## Effect of 50 nM plitidepsin on the proteome of SARS-CoV-2-infected Vero E6 monkey kidney cells (1 to 186 of 744)

African green monkey Vero E6 kidney cells were infected with SARS-CoV-2 and treated for 48 h with 50 nM plitidepsin or left untreated. Plitidepsin binds the host translation elongation factor eEF1A, and the study reports that it blocks synthesis of SARS-CoV-2 proteins.

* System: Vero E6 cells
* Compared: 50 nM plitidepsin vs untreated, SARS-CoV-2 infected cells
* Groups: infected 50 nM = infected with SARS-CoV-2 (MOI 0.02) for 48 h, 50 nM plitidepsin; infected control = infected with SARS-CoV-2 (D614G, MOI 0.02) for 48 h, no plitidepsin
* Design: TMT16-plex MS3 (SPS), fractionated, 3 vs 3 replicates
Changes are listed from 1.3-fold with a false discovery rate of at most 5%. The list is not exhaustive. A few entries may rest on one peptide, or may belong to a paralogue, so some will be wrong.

Of 6515 proteins tested, 232 were higher and 512 lower in “infected 50 nM” than in “infected control”.

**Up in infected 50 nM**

| Symbol | Name | Organism | Fold change | Same direction in |
| --- | --- | --- | --- | --- |
| TXNIP | Thioredoxin-interacting protein | Homo sapiens | 4.8× | 3/3 |
| ATF3 | Cyclic AMP-dependent transcription factor ATF-3 | Homo sapiens | 3.1× | 3/3 |
| UBE2S | Ubiquitin-conjugating enzyme E2 S | Homo sapiens | 2.7× | 3/3 |
| CDC42EP3 | Cdc42 effector protein 3 | Homo sapiens | 2.6× | 3/3 |
| CBLB | E3 ubiquitin-protein ligase CBL-B | Homo sapiens | 2.3× | 3/3 |
| SQSTM1 | Sequestosome-1 | Homo sapiens | 2.3× | 3/3 |
| CBX6 | Chromobox protein homolog 6 | Homo sapiens | 2.2× | 3/3 |
| YRDC | Threonylcarbamoyl-AMP synthase | Homo sapiens | 2.1× | 3/3 |
| RNF11 | RING finger protein 11 | Homo sapiens | 2.1× | 3/3 |
| RRP36 | Ribosomal RNA processing protein 36 homolog | Homo sapiens | 2.1× | 3/3 |
| ZNF503 | Zinc finger protein 503 | Homo sapiens | 2× | 3/3 |
| ACSM5 | Acyl-coenzyme A synthetase ACSM5, mitochondrial | Homo sapiens | 2× | 3/3 |
| CLIC6 | Chloride intracellular channel protein 6 | Homo sapiens | 2× | 3/3 |
| SELENOH | Selenoprotein H | Macaca fascicularis | 2× | 3/3 |
| CRABP1 | Cellular retinoic acid-binding protein 1 | Homo sapiens | 2× | 3/3 |
| PLIN4 | Perilipin-4 | Homo sapiens | 2× | 3/3 |
| EOMES | Eomesodermin homolog | Homo sapiens | 2× | 3/3 |
| ACE2 | Angiotensin-converting enzyme 2 | Homo sapiens | 2× | 3/3 |
| FOXO1 | Forkhead box protein O1 | Homo sapiens | 1.9× | 3/3 |
| ARID5B | AT-rich interactive domain-containing protein 5B | Homo sapiens | 1.9× | 3/3 |
| EIF1 | Eukaryotic translation initiation factor 1 | Homo sapiens | 1.9× | 3/3 |
| YOD1 | Ubiquitin thioesterase OTU1 | Homo sapiens | 1.9× | 3/3 |
| TNFAIP3 | Tumor necrosis factor alpha-induced protein 3 | Homo sapiens | 1.9× | 3/3 |
| AKR1B10 | Aldo-keto reductase family 1 member B10 | Homo sapiens | 1.9× | 3/3 |
| REXO4 | RNA exonuclease 4 | Homo sapiens | 1.8× | 3/3 |
| CDKN1B | Cyclin-dependent kinase inhibitor 1B | Homo sapiens | 1.8× | 3/3 |
| RC3H2 | Roquin-2 | Homo sapiens | 1.8× | 3/3 |
| RHOB | Rho-related GTP-binding protein RhoB | Homo sapiens | 1.8× | 3/3 |
| UCK2 | Uridine-cytidine kinase 2 | Homo sapiens | 1.8× | 3/3 |
| RAB20 | Ras-related protein Rab-20 | Homo sapiens | 1.7× | 3/3 |
| GPX4 | Phospholipid hydroperoxide glutathione peroxidase | Homo sapiens | 1.7× | 3/3 |
| CLK4 | Dual specificity protein kinase CLK4 | Homo sapiens | 1.7× | 3/3 |
| TNFAIP1 | BTB/POZ domain-containing adapter for CUL3-mediated RhoA degradation protein 2 | Homo sapiens | 1.7× | 3/3 |
| RPL35 | Large ribosomal subunit protein uL29 | Homo sapiens | 1.7× | 3/3 |
| UPF3B | Regulator of nonsense transcripts 3B | Homo sapiens | 1.7× | 3/3 |
| ARFRP1 | ADP-ribosylation factor-related protein 1 | Homo sapiens | 1.7× | 3/3 |
| TRAF4 | TNF receptor-associated factor 4 | Homo sapiens | 1.7× | 3/3 |
| GPX1 | Glutathione peroxidase 1 | Macaca fuscata | 1.7× | 3/3 |
| MLXIP | MLX-interacting protein | Homo sapiens | 1.7× | 3/3 |
| CORO7 | Coronin-7 | Homo sapiens | 1.7× | 3/3 |
| GAB1 | GRB2-associated-binding protein 1 | Homo sapiens | 1.7× | 3/3 |
| FTL | Ferritin light chain | Homo sapiens | 1.7× | 3/3 |
| CCDC174 | Coiled-coil domain-containing protein 174 | Homo sapiens | 1.7× | 3/3 |
| EIF2AK3 | Eukaryotic translation initiation factor 2-alpha kinase 3 | Homo sapiens | 1.7× | 3/3 |
| PDZK1 | Na(+)/H(+) exchange regulatory cofactor NHE-RF3 | Homo sapiens | 1.6× | 3/3 |
| SARG | Specifically androgen-regulated gene protein | Homo sapiens | 1.6× | 3/3 |
| SIK2 | Serine/threonine-protein kinase SIK2 | Homo sapiens | 1.6× | 3/3 |
| IRAK1 | Interleukin-1 receptor-associated kinase 1 | Homo sapiens | 1.6× | 3/3 |
| MYO19 | Unconventional myosin-XIX | Homo sapiens | 1.6× | 3/3 |
| CEP95 | Centrosomal protein of 95 kDa | Homo sapiens | 1.6× | 3/3 |
| RABEP1 | Rab GTPase-binding effector protein 1 | Homo sapiens | 1.6× | 3/3 |
| PPM1D | Protein phosphatase 1D | Homo sapiens | 1.6× | 3/3 |
| SURF2 | Surfeit locus protein 2 | Homo sapiens | 1.6× | 3/3 |
| JUND | Transcription factor JunD | Homo sapiens | 1.6× | 3/3 |
| FBXW11 | F-box/WD repeat-containing protein 11 | Homo sapiens | 1.6× | 3/3 |
| BNIP1 | Vesicle transport protein SEC20 | Homo sapiens | 1.6× | 3/3 |
| EIF4G2 | Eukaryotic translation initiation factor 4 gamma 2 | Homo sapiens | 1.6× | 3/3 |
| MAFK | Transcription factor MafK | Homo sapiens | 1.6× | 3/3 |
| CCDC137 | Coiled-coil domain-containing protein 137 | Homo sapiens | 1.6× | 3/3 |
| DMTN | Dematin | Homo sapiens | 1.6× | 3/3 |
| ZFP36L1 | mRNA decay activator protein ZFP36L1 | Homo sapiens | 1.6× | 3/3 |
| TUFT1 | Tuftelin | Homo sapiens | 1.6× | 3/3 |
| CPLX1 | Complexin-1 | Homo sapiens | 1.6× | 3/3 |
| PEA15 | Astrocytic phosphoprotein PEA-15 | Homo sapiens | 1.6× | 3/3 |
| BIVM | Basic immunoglobulin-like variable motif-containing protein | Homo sapiens | 1.6× | 3/3 |
| MRM2 | rRNA methyltransferase 2, mitochondrial | Homo sapiens | 1.5× | 3/3 |
| SPRY2 | Protein sprouty homolog 2 | Chlorocebus sabaeus | 1.5× | 3/3 |
| CEBPB | CCAAT/enhancer-binding protein beta | Homo sapiens | 1.5× | 3/3 |
| PPARG | Peroxisome proliferator-activated receptor gamma | Homo sapiens | 1.5× | 3/3 |
| DNAJB2 | DnaJ homolog subfamily B member 2 | Homo sapiens | 1.5× | 3/3 |
| AMOTL2 | Angiomotin-like protein 2 | Homo sapiens | 1.5× | 3/3 |
| FAM133B | Protein FAM133B | Homo sapiens | 1.5× | 3/3 |
| SH3RF1 | E3 ubiquitin-protein ligase SH3RF1 | Pongo abelii | 1.5× | 3/3 |
| RP9 | Retinitis pigmentosa 9 protein | Homo sapiens | 1.5× | 3/3 |
| FRMD6 | FERM domain-containing protein 6 | Homo sapiens | 1.5× | 3/3 |
| PABIR1 | PPP2R1A-PPP2R2A-interacting phosphatase regulator 1 | Homo sapiens | 1.5× | 3/3 |
| YPEL5 | Protein yippee-like 5 | Chlorocebus sabaeus | 1.5× | 3/3 |
| FMO1 | Flavin-containing monooxygenase 1 | Homo sapiens | 1.5× | 3/3 |
| ACAT2 | Acetyl-CoA acetyltransferase, cytosolic | Homo sapiens | 1.5× | 3/3 |
| BAG1 | BAG family molecular chaperone regulator 1 | Homo sapiens | 1.5× | 3/3 |
| KIAA1217 | Sickle tail protein homolog | Homo sapiens | 1.5× | 3/3 |
| TRIAP1 | TP53-regulated inhibitor of apoptosis 1 | Homo sapiens | 1.5× | 3/3 |
| CACUL1 | CDK2-associated and cullin domain-containing protein 1 | Homo sapiens | 1.5× | 3/3 |
| LMCD1 | LIM and cysteine-rich domains protein 1 | Homo sapiens | 1.5× | 3/3 |
| VTI1B | Vesicle transport through interaction with t-SNAREs homolog 1B | Homo sapiens | 1.5× | 3/3 |
| AGO2 | Protein argonaute-2 | Homo sapiens | 1.5× | 3/3 |
| ITPRID2 | Protein ITPRID2 | Homo sapiens | 1.5× | 3/3 |
| RNF216 | E3 ubiquitin-protein ligase RNF216 | Homo sapiens | 1.5× | 3/3 |
| ZC3H8 | Zinc finger CCCH domain-containing protein 8 | Homo sapiens | 1.5× | 3/3 |
| ZNF614 | Zinc finger protein 614 | Homo sapiens | 1.5× | 3/3 |
| SURF6 | Surfeit locus protein 6 | Homo sapiens | 1.5× | 3/3 |
| ZNF768 | Zinc finger protein 768 | Homo sapiens | 1.5× | 3/3 |
| STX3 | Syntaxin-3 | Homo sapiens | 1.5× | 3/3 |

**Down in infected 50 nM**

| Gene | Description | Matched species | Fold change | Same direction in |
| --- | --- | --- | --- | --- |
| 9b | ORF9b protein | Severe acute respiratory syndrome coronavirus 2 | 15× | 3/3 |
| M | Membrane protein | Severe acute respiratory syndrome coronavirus 2 | 13× | 3/3 |
| N | Nucleoprotein | Severe acute respiratory syndrome coronavirus 2 | 11× | 3/3 |
| S | Spike glycoprotein | Severe acute respiratory syndrome coronavirus 2 | 7.1× | 3/3 |
| 8 | ORF8 protein | Severe acute respiratory syndrome coronavirus 2 | 6.7× | 3/3 |
| SUSD5 | Sushi domain-containing protein 5 | Homo sapiens | 6.4× | 3/3 |
| FN1 | Fibronectin | Homo sapiens | 6.1× | 3/3 |
| HTRA1 | Serine protease HTRA1 | Homo sapiens | 5.5× | 3/3 |
| IGFBP2 | Insulin-like growth factor-binding protein 2 | Homo sapiens | 4.7× | 3/3 |
| rep | Replicase polyprotein 1ab | Severe acute respiratory syndrome coronavirus 2 | 4.3× | 3/3 |
| ZFAND6 | AN1-type zinc finger protein 6 | Homo sapiens | 4.3× | 3/3 |
| CALM2/CALM1/CALM3 | Calmodulin-2 | Homo sapiens | 4.2× | 3/3 |
| HSPG2 | Basement membrane-specific heparan sulfate proteoglycan core protein | Homo sapiens | 3.8× | 3/3 |
| TINAGL1 | Tubulointerstitial nephritis antigen-like | Homo sapiens | 3.7× | 3/3 |
| CD109 | CD109 antigen | Homo sapiens | 3.6× | 3/3 |
| CRIM1 | Cysteine-rich motor neuron 1 protein | Homo sapiens | 3.6× | 3/3 |
| ENG | Endoglin | Homo sapiens | 3.5× | 3/3 |
| PCDH7 | Protocadherin-7 | Homo sapiens | 3.5× | 3/3 |
| GGT1 | Glutathione hydrolase 1 proenzyme | Homo sapiens | 3.4× | 3/3 |
| FSTL1 | Follistatin-related protein 1 | Homo sapiens | 3.4× | 3/3 |
| PDCD4 | Programmed cell death protein 4 | Pongo abelii | 3.3× | 3/3 |
| SLCO4A1 | Solute carrier organic anion transporter family member 4A1 | Homo sapiens | 3.3× | 3/3 |
| MOXD1 | DBH-like monooxygenase protein 1 | Homo sapiens | 3.3× | 3/3 |
| ARPP19 | cAMP-regulated phosphoprotein 19 | Homo sapiens | 3.2× | 3/3 |
| CD99 | CD99 antigen | Homo sapiens | 3.2× | 3/3 |
| UBE2C | Ubiquitin-conjugating enzyme E2 C | Macaca fascicularis | 3.2× | 3/3 |
| CCN1 | CCN family member 1 | Homo sapiens | 3.2× | 3/3 |
| GPC6 | Glypican-6 | Homo sapiens | 3.2× | 3/3 |
| GOLM1 | Golgi membrane protein 1 | Homo sapiens | 3.2× | 3/3 |
| ENSA | Alpha-endosulfine | Homo sapiens | 3.1× | 3/3 |
| EEF2K | Eukaryotic elongation factor 2 kinase | Homo sapiens | 3.1× | 3/3 |
| GPC4 | Glypican-4 | Homo sapiens | 3.1× | 3/3 |
| UHRF1 | E3 ubiquitin-protein ligase UHRF1 | Homo sapiens | 3.1× | 3/3 |
| SERPINE1 | Plasminogen activator inhibitor 1 | Homo sapiens | 3× | 3/3 |
| COA6 | Cytochrome c oxidase assembly factor 6 homolog | Homo sapiens | 3× | 3/3 |
| S100A11 | Protein S100-A11 | Homo sapiens | 3× | 3/3 |
| L1CAM | Neural cell adhesion molecule L1 | Homo sapiens | 3× | 3/3 |
| HS3ST1 | Heparan sulfate glucosamine 3-O-sulfotransferase 1 | Homo sapiens | 3× | 3/3 |
| ESPL1 | Separin | Homo sapiens | 2.9× | 3/3 |
| CLTRN | Collectrin | Homo sapiens | 2.9× | 3/3 |
| SKA2 | SKA complex subunit 2 | Macaca fascicularis | 2.9× | 3/3 |
| TSPAN31 | Tetraspanin-31 | Homo sapiens | 2.9× | 3/3 |
| NCF2 | Neutrophil cytosol factor 2 | Homo sapiens | 2.9× | 3/3 |
| RNF128 | E3 ubiquitin-protein ligase RNF128 | Homo sapiens | 2.8× | 3/3 |
| TPD52 | Tumor protein D52 | Homo sapiens | 2.8× | 3/3 |
| CHCHD2 | Coiled-coil-helix-coiled-coil-helix domain-containing protein 2 | Homo sapiens | 2.8× | 3/3 |
| ANTXR2 | Anthrax toxin receptor 2 | Homo sapiens | 2.8× | 3/3 |
| ADAMTSL4 | ADAMTS-like protein 4 | Homo sapiens | 2.8× | 3/3 |
| CLIP4 | CAP-Gly domain-containing linker protein 4 | Homo sapiens | 2.8× | 3/3 |
| CIT | Citron Rho-interacting kinase | Homo sapiens | 2.8× | 3/3 |
| RHBDF2 | Inactive rhomboid protein 2 | Homo sapiens | 2.8× | 3/3 |
| PREPL | Prolyl endopeptidase-like | Macaca fascicularis | 2.8× | 3/3 |
| IGFBP3 | Insulin-like growth factor-binding protein 3 | Homo sapiens | 2.8× | 3/3 |
| ASF1B | Histone chaperone ASF1B | Homo sapiens | 2.7× | 3/3 |
| SEC61B | Protein transport protein Sec61 subunit beta | Homo sapiens | 2.7× | 3/3 |
| SEMA7A | Semaphorin-7A | Homo sapiens | 2.7× | 3/3 |
| NUF2 | Kinetochore protein Nuf2 | Homo sapiens | 2.7× | 3/3 |
| COL18A1 | Collagen alpha-1(XVIII) chain | Homo sapiens | 2.7× | 3/3 |
| VAMP8 | Vesicle-associated membrane protein 8 | Homo sapiens | 2.7× | 3/3 |
| NDC80 | Kinetochore protein NDC80 homolog | Macaca fascicularis | 2.7× | 3/3 |
| CCNB2 | G2/mitotic-specific cyclin-B2 | Macaca fascicularis | 2.6× | 3/3 |
| SLC39A1 | Zinc transporter ZIP1 | Homo sapiens | 2.6× | 3/3 |
| KIF14 | Kinesin-like protein KIF14 | Homo sapiens | 2.6× | 3/3 |
| MCRIP1 | Mapk-regulated corepressor-interacting protein 1 | Homo sapiens | 2.6× | 3/3 |
| SLC39A6 | Zinc transporter ZIP6 | Homo sapiens | 2.6× | 3/3 |
| VWA1 | von Willebrand factor A domain-containing protein 1 | Homo sapiens | 2.6× | 3/3 |
| CDH17 | Cadherin-17 | Homo sapiens | 2.5× | 3/3 |
| APLP2 | Amyloid beta precursor like protein 2 | Homo sapiens | 2.5× | 3/3 |
| ECT2 | Protein ECT2 | Homo sapiens | 2.5× | 3/3 |
| DNA2 | DNA replication ATP-dependent helicase/nuclease DNA2 | Homo sapiens | 2.5× | 3/3 |
| PLK1 | Serine/threonine-protein kinase PLK1 | Homo sapiens | 2.5× | 3/3 |
| PAX8 | Paired box protein Pax-8 | Homo sapiens | 2.5× | 3/3 |
| SPINT2 | Kunitz-type protease inhibitor 2 | Homo sapiens | 2.5× | 3/3 |
| COL4A2 | Collagen alpha-2(IV) chain | Homo sapiens | 2.5× | 3/3 |
| CDHR2 | Cadherin-related family member 2 | Homo sapiens | 2.5× | 3/3 |
| MARCKS | Myristoylated alanine-rich C-kinase substrate | Homo sapiens | 2.5× | 3/3 |
| RACGAP1 | Rac GTPase-activating protein 1 | Homo sapiens | 2.4× | 3/3 |
| SPARC | SPARC | Pongo abelii | 2.4× | 3/3 |
| SORT1 | Sortilin | Homo sapiens | 2.4× | 3/3 |
| FAR1 | Fatty acyl-CoA reductase 1 | Homo sapiens | 2.3× | 3/3 |
| IQGAP3 | Ras GTPase-activating-like protein IQGAP3 | Homo sapiens | 2.3× | 3/3 |
| ALAS1 | 5-aminolevulinate synthase, non-specific, mitochondrial | Homo sapiens | 2.3× | 3/3 |
| AGRN | Agrin | Homo sapiens | 2.3× | 3/3 |
| TK1 | Thymidine kinase, cytosolic | Homo sapiens | 2.3× | 3/3 |
| SLC2A1 | Solute carrier family 2, facilitated glucose transporter member 1 | Homo sapiens | 2.3× | 3/3 |
| DSG2 | Desmoglein-2 | Homo sapiens | 2.3× | 3/3 |
| SHROOM3 | Protein Shroom3 | Homo sapiens | 2.3× | 3/3 |
| TOP2A | DNA topoisomerase 2-alpha | Homo sapiens | 2.3× | 3/3 |
| OAT | Ornithine aminotransferase, mitochondrial | Homo sapiens | 2.3× | 3/3 |
| KPNA2 | Importin subunit alpha-1 | Homo sapiens | 2.3× | 3/3 |
| CENPF | Centromere protein F | Homo sapiens | 2.3× | 3/3 |
| C4B/C4A | Complement C4-B | Homo sapiens | 2.3× | 3/3 |
| SLC39A8 | Metal cation symporter ZIP8 | Homo sapiens | 2.3× | 3/3 |

SARS-CoV-2 proteins, including ORF9b, membrane, nucleoprotein, spike, ORF8 and the replicase polyprotein, fall 4- to 15-fold. Among host proteins, stress-responsive factors such as ATF3, TXNIP, SQSTM1 and CDKN1B rise, and many secreted and matrix proteins fall. Most of the host changes also appear in uninfected cells given 50 nM, so they largely reflect the drug itself rather than only reduced infection.